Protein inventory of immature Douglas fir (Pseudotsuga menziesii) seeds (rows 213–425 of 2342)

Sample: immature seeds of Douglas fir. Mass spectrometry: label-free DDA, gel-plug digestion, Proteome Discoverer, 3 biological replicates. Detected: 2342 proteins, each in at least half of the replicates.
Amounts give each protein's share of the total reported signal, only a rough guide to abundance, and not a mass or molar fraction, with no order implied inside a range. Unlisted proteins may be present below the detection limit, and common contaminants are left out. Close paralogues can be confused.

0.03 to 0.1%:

| Id | Protein name |
| --- | --- |
| PSME_00000594-RA | putative 4-hydroxy-4-methyl-2-oxoglutarate aldolase 2 |
| PSME_00000652-RA | alpha/beta fold hydrolase |
| PSME_00000846-RA | D-3-phosphoglycerate dehydrogenase 1, chloroplastic |
| PSME_00001072-RA | alcohol dehydrogenase-like |
| PSME_00001164-RA | sucrose synthase 2 |
| PSME_00001652-RA | NADH dehydrogenase |
| PSME_00003123-RA | glucose and ribitol dehydrogenase homolog 1-like precursor |
| PSME_00003544-RA | lipase-like PAD4 |
| PSME_00004229-RA | ferredoxin-dependent glutamate synthase 1, chloroplastic/mitochondrial-like |
| PSME_00004272-RA | 20 kDa chaperonin, chloroplastic |
| PSME_00004273-RA | 20 kDa chaperonin, chloroplastic-like |
| PSME_00004342-RA | 11-beta-hydroxysteroid dehydrogenase 1B |
| PSME_00004352-RA |  |
| PSME_00004437-RA | aminopeptidase M1 |
| PSME_00004511-RA | KH domain-containing protein At4g18375-like isoform X2 |
| PSME_00005306-RA | aconitate hydratase, cytoplasmic |
| PSME_00005438-RA | 60S ribosomal protein L17-2 |
| PSME_00005860-RA | eukaryotic peptide chain release factor GTP-binding subunit, putative |
| PSME_00005958-RA | alpha carbonic anhydrase 7-like |
| PSME_00006308-RA | nuclear cap-binding protein subunit 1 |
| PSME_00006330-RA |  |
| PSME_00006331-RA | 18.1 kDa class I heat shock protein-like |
| PSME_00007414-RA | heat shock 70 kDa protein, mitochondrial |
| PSME_00007624-RA | N-terminal nucleophile aminohydrolases (Ntn hydrolases) superfamily protein isoform 1 |
| PSME_00007892-RA | 3-hydroxyisobutyryl-CoA hydrolase-like protein 3, mitochondrial |
| PSME_00008017-RA | poly(rC)-binding protein 1 isoform X1 |
| PSME_00008032-RA | heat-shock protein, putative |
| PSME_00008159-RA | dolichyl-diphosphooligosaccharide--protein glycosyltransferase subunit 2, partial |
| PSME_00008453-RA | heat shock 70 kDa protein-like |
| PSME_00008789-RA | pyruvate kinase, cytosolic isozyme |
| PSME_00008887-RA | probable mitochondrial-processing peptidase subunit beta |
| PSME_00009118-RA | embryonic protein DC-8 isoform X1 |
| PSME_00009413-RA | ran-binding protein 1 homolog b |
| PSME_00009636-RA | glutathione S-transferase |
| PSME_00009850-RA | transmembrane protein 214 |
| PSME_00010569-RA | proteasome subunit alpha type-3-like |
| PSME_00010968-RA | T-complex protein 1 subunit gamma |
| PSME_00011032-RA | gamma aminobutyrate transaminase 3, chloroplastic |
| PSME_00011075-RA | chaperonin CPN60-2, mitochondrial |
| PSME_00011086-RA | 60S ribosomal protein L7a |
| PSME_00011156-RA | peroxisomal fatty acid beta-oxidation multifunctional protein MFP2 |
| PSME_00011509-RA | probable pyridoxal biosynthesis protein PDX1 |
| PSME_00012533-RA | 40S ribosomal protein S2-2-like |
| PSME_00013095-RA | 2-oxoglutarate dehydrogenase, mitochondrial |
| PSME_00013765-RA | aldehyde dehydrogenase family 2 member B4, mitochondrial-like |
| PSME_00014556-RA | elongation factor 1-alpha isoform 1 |
| PSME_00014570-RA | protein HOTHEAD-like isoform X2 |
| PSME_00014971-RA | probable voltage-gated potassium channel subunit beta |
| PSME_00015004-RA |  |
| PSME_00015081-RA | actin-7-like |
| PSME_00015642-RA | staphylococcal nuclease domain-containing protein 1 |
| PSME_00015659-RA | dihydrolipoyl dehydrogenase 2, chloroplastic |
| PSME_00015805-RA | enolase 1, chloroplastic |
| PSME_00015941-RA | glutathione S-transferase DHAR2-like |
| PSME_00016191-RA | sulfite reductase |
| PSME_00016232-RA | endoglucanase 23-like |
| PSME_00016525-RA | galactokinase |
| PSME_00016643-RA | 8-hydroxygeraniol dehydrogenase-like |
| PSME_00016743-RA | alpha-1,4 glucan phosphorylase L-2 isozyme, chloroplastic/amyloplastic |
| PSME_00016801-RA | mitochondrial dicarboxylate/tricarboxylate transporter DTC |
| PSME_00018232-RA | proteasome subunit alpha type-7 |
| PSME_00018627-RA | lactoylglutathione lyase isoform X1 |
| PSME_00018861-RA | T-complex protein 1 subunit theta-like |
| PSME_00019500-RA | aspartic proteinase A1-like |
| PSME_00019786-RA | elongation factor 1-gamma |
| PSME_00019924-RA | DAO-domain-containing protein |
| PSME_00021142-RA | citrin precursor |
| PSME_00021389-RA | mitochondrial phosphate carrier protein 3, mitochondrial |
| PSME_00021428-RA | putative dihydroxy-acid dehydratase, mitochondrial |
| PSME_00021602-RA | 17.1 kDa class II heat shock protein |
| PSME_00023734-RA | T-complex protein 1 subunit delta-like |
| PSME_00025506-RA | 60S ribosomal protein L8, putative |
| PSME_00025967-RA | calreticulin-like |
| PSME_00026541-RA | reticulon-like protein B2 |
| PSME_00026767-RA | glutamine synthetase cytosolic isozyme 1 |
| PSME_00028204-RA | 3-demethylubiquinone-9 3-methyltransferase domain protein |
| PSME_00028884-RA | heat shock 70 kDa protein 8 |
| PSME_00031401-RA | probable quinone oxidoreductase |
| PSME_00031568-RA | quinone oxidoreductase PIG3 |
| PSME_00032099-RA | catalase isozyme 1-like |
| PSME_00032906-RA | 20 kDa chaperonin, chloroplastic |
| PSME_00033145-RA | 40S ribosomal protein S15 isoform X2 |
| PSME_00034312-RA | putative phosphatidylglycerol/phosphatidylinositol transfer protein DDB_G0282179 |
| PSME_00034436-RA | inositol-3-phosphate synthase isoform X1 |
| PSME_00034734-RA | 40S ribosomal protein S17 |
| PSME_00035043-RA | hydroxyacyl-ACP Dehydrase |
| PSME_00036395-RA | NADP-dependent glyceraldehyde-3-phosphate dehydrogenase-like |
| PSME_00036632-RA | eukaryotic translation initiation factor isoform 4G-1-like |
| PSME_00036951-RA | UBP1-associated protein 2A-like |
| PSME_00037307-RA | ornithine aminotransferase, mitochondrial-like |
| PSME_00037338-RA | BAHD family acyltransferase, clade V |
| PSME_00037505-RA | translocon-associated protein subunit alpha-like |
| PSME_00037655-RA | GTP-binding nuclear protein Ran-A1 |
| PSME_00037696-RA | Dihydrolipoamide acetyltransferase component of pyruvate dehydrogenase isoform 3 |
| PSME_00037795-RA | membrane steroid-binding protein 2-like |
| PSME_00039064-RA | proteasome subunit beta type-7-A |
| PSME_00039876-RA | early nodulin-like protein 2 |
| PSME_00040085-RA | NADP-dependent D-sorbitol-6-phosphate dehydrogenase |
| PSME_00041840-RA | serine hydroxymethyltransferase 4 |
| PSME_00042165-RA |  |
| PSME_00042401-RA | phosphoglycerate kinase, chloroplastic |
| PSME_00043453-RA | nuclear transport factor 2 |
| PSME_00044770-RA | 40S ribosomal protein S11 isoform X2 |
| PSME_00045070-RA | GDSL esterase/lipase At4g01130 |
| PSME_00046745-RA | malate dehydrogenase, mitochondrial-like |
| PSME_00047298-RA | aldose 1-epimerase-like |
| PSME_00047697-RA | ubiquitin-conjugating enzyme E2 27 isoform X1 |
| PSME_00047882-RA | 14-3-3-like protein |
| PSME_00049252-RA | porin family protein |
| PSME_00051304-RA | actin-7-like isoform X1 |
| PSME_00052028-RA | phospholipase D alpha 1 |
| PSME_00052197-RA | not_annotated |
| PSME_00054411-RA | proteasome subunit alpha type-4 |
| PSME_00055015-RA | 6-phosphogluconate dehydrogenase, decarboxylating 1, chloroplastic-like isoform X3 |

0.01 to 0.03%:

| Gene or accession | Protein |
| --- | --- |
| PSME_00000126-RA | methylmalonate-semialdehyde dehydrogenase |
| PSME_00000147-RA | aldo-keto reductase family 4 member C9 |
| PSME_00000209-RA | ATP-citrate synthase beta chain protein 2 |
| PSME_00000258-RA | 60S ribosomal protein L14-1 |
| PSME_00000801-RA | cyclophilin, putative |
| PSME_00001196-RA | proteasome subunit beta type-5 |
| PSME_00001475-RA | T-complex protein 1 subunit zeta |
| PSME_00001771-RA | eukaryotic translation initiation factor 5A-3 |
| PSME_00002107-RA | DNA replication licensing factor MCM3 |
| PSME_00002442-RA | dolichyl-diphosphooligosaccharide--protein glycosyltransferase 48 kDa subunit |
| PSME_00002449-RA | 60S ribosomal protein L7-2 |
| PSME_00002566-RA | dihydrolipoyllysine-residue acetyltransferase component 4 of pyruvate dehydrogenase complex, chloroplastic |
| PSME_00002959-RA | Desiccation-related protein PCC13-62 |
| PSME_00002998-RA | protein DA1-related 1 |
| PSME_00003145-RA | 60S ribosomal protein L4 |
| PSME_00003232-RA | isoflavone reductase-like protein |
| PSME_00003660-RA | tubulin beta chain |
| PSME_00003897-RA | protein argonaute 10, partial |
| PSME_00004528-RA | cytochrome c1-2, heme protein, mitochondrial |
| PSME_00004599-RA | alanine--glyoxylate aminotransferase 2 homolog 1, mitochondrial |
| PSME_00004775-RA | peptide methionine sulfoxide reductase A1-like |
| PSME_00005064-RA | protein disulfide isomerase-like 2-3 |
| PSME_00005372-RA | 40S ribosomal protein S3a-like |
| PSME_00005557-RA | cucumber peeling cupredoxin |
| PSME_00005636-RA | pyrophosphate--fructose 6-phosphate 1-phosphotransferase subunit beta |
| PSME_00005866-RA | citrate synthase, glyoxysomal |
| PSME_00006291-RA | adenylate kinase 4 |
| PSME_00006340-RA | Nucleic acid-binding, OB-fold-like protein |
| PSME_00007238-RA | embryonic protein DC-8-like |
| PSME_00007531-RA | translationally-controlled tumor protein homolog |
| PSME_00008711-RA | proteasome subunit alpha type-2-B |
| PSME_00009233-RA | superoxide dismutase |
| PSME_00009938-RA | catalase isozyme 1-like |
| PSME_00010331-RA | isocitrate lyase-like |
| PSME_00010469-RA | nuclear transport factor 2 |
| PSME_00010844-RA | mitochondrial-processing peptidase subunit alpha-like |
| PSME_00011481-RA | late embryogenesis abundant protein Lea14-A |
| PSME_00011671-RA | exportin-7 isoform X1 |
| PSME_00011674-RA | haloacid dehalogenase-like hydrolase |
| PSME_00011848-RA | probable low-specificity L-threonine aldolase 1 isoform X1 |
| PSME_00011993-RA | aspartate--tRNA ligase, cytoplasmic |
| PSME_00012153-RA | peroxisomal acyl-coenzyme A oxidase 1 |
| PSME_00013135-RA | U1 small nuclear ribonucleoprotein A-like |
| PSME_00013486-RA | ATP synthase subunit gamma, mitochondrial |
| PSME_00013615-RA | Endoplasmic reticulum vesicle transporter protein isoform 1 |
| PSME_00014992-RA | NAD(P)-binding Rossmann-fold superfamily protein isoform 2, partial |
| PSME_00015352-RA | proteasome subunit alpha |
| PSME_00016621-RA | 60S ribosomal protein L17-2-like isoform X1 |
| PSME_00016821-RA | 40S ribosomal protein S28 |
| PSME_00016870-RA | xylose isomerase-like |
| PSME_00017410-RA | phosphoenolpyruvate carboxykinase |
| PSME_00017712-RA | peroxisomal fatty acid beta-oxidation multifunctional protein AIM1 |
| PSME_00017761-RA | 40S ribosomal protein S23 |
| PSME_00017816-RA | 60S ribosomal protein L10a-1-like |
| PSME_00017817-RA | 40S ribosomal protein S14 |
| PSME_00018456-RA | T-complex protein 1 subunit beta |
| PSME_00018575-RA | KH domain-containing protein At4g18375 |
| PSME_00018930-RA | mitochondrial Rho GTPase 1-like isoform X1 |
| PSME_00019732-RA | UF642 l-GalL-responsive protein 1 |
| PSME_00021242-RA | pyruvate dehydrogenase E1 component subunit beta |
| PSME_00021951-RA | 40S ribosomal protein S13 |
| PSME_00023768-RA |  |
| PSME_00025463-RA | peptidyl-prolyl cis-trans isomerase CYP20-2, chloroplastic |
| PSME_00025588-RA | citrin precursor |
| PSME_00025843-RA | syntaxin-22-like |
| PSME_00026301-RA | leucine-rich repeat extensin-like protein 4 |
| PSME_00026772-RA |  |
| PSME_00027090-RA | dihydrolipoyllysine-residue succinyltransferase component of 2-oxoglutarate dehydrogenase complex 2, mitochondrial |
| PSME_00027374-RA | subtilisin-like protease SBT2.4 |
| PSME_00028954-RA | universal stress protein A-like protein-like |
| PSME_00029244-RA | nucleolin |
| PSME_00029619-RA | poly(rC)-binding protein 1-like |
| PSME_00031168-RA | T-complex protein 1 subunit epsilon-like |
| PSME_00032340-RA | WEB family protein At5g55860 |
| PSME_00033089-RA | aldose 1-epimerase-like |
| PSME_00033349-RA | ribosomal protein L7Ae/L30e/S12e/Gadd45 family protein |
| PSME_00033660-RA | probable histone H2A.7 |
| PSME_00035217-RA | cell division cycle protein 48 homolog |
| PSME_00035611-RA | phosphoglucomutase, putative |
| PSME_00037123-RA | dihydrolipoyllysine-residue acetyltransferase component 5 of pyruvate dehydrogenase complex, chloroplastic |
| PSME_00037865-RA | endo-1,3 |
| PSME_00040253-RA |  |
| PSME_00042725-RA | 60S ribosomal protein L26-1 |
| PSME_00042951-RA | eukaryotic translation initiation factor 5A-2-like |
| PSME_00044236-RA | 11-beta-hydroxysteroid dehydrogenase-like 5 |
| PSME_00044710-RA | protein TRI1-like |
| PSME_00045638-RA | 60S ribosomal protein L13-1 |
| PSME_00045849-RA | probable aldo-keto reductase 2 |
| PSME_00047468-RA | probable nucleoredoxin 1 |
| PSME_00047708-RA | universal stress protein A-like protein |
| PSME_00047885-RA | erlin-2-B |
| PSME_00047961-RA | cationic peroxidase 1-like |
| PSME_00048339-RA | small heat shock protein |
| PSME_00048624-RA | transmembrane emp24 domain-containing protein p24beta3 |
| PSME_00050044-RA | thioredoxin H4-1 |
| PSME_00050657-RA | 2-oxoacid-dependent dioxygenase |
| PSME_00052586-RA | probable aldo-keto reductase 1 |
| PSME_00054428-RA | proteasome subunit alpha type-1-B |
| PSME_00055424-RA | fruit protein pKIWI501-like |